**nrv2 (Sodium/potassium-transporting ATPase subunit beta-2), Drosophila melanogaster**

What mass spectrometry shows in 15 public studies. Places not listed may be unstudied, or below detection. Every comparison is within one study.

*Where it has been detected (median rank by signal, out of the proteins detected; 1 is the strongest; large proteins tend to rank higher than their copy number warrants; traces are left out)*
• head: rank 84 of 4600 (4 studies, 29 to 120)
• whole body: rank 380 of 3100 (3 studies, 220 to 840)
• female reproductive tract: rank 330 of 1700 (1 study)
• testis: rank 900 of 5700 (1 study)
• prepupa: rank 1100 of 6900 (1 study)
• male accessory gland: rank 520 of 1500 (1 study)
• flight muscle: rank 780 of 2200 (1 study)
• larva: rank 1700 of 5100 (2 studies, 1200 to 2200)
• S2R+ cells: rank 1800 of 4200 (1 study)

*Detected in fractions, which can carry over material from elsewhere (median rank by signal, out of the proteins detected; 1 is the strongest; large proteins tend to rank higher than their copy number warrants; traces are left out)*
• Kc167 cells, nucleus: rank 900 of 3600 (1 study)

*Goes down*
• indirect flight muscles of adult Drosophila melanogaster | salm knockdown vs wild type | 1.4-fold (n=2)
• Drosophila S2R+ cells | Virilizer knockdown vs lacZ control knockdown | 1.5-fold (n=4)

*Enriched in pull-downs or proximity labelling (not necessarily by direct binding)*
• streptavidin pull-downs of biotinylated proteins from flies with pan-neuronal expression of TurboID-Rab2 | active TurboID-Rab2 Q65L vs inactive TurboID-Rab2 S20N | 2.4-fold (n=4)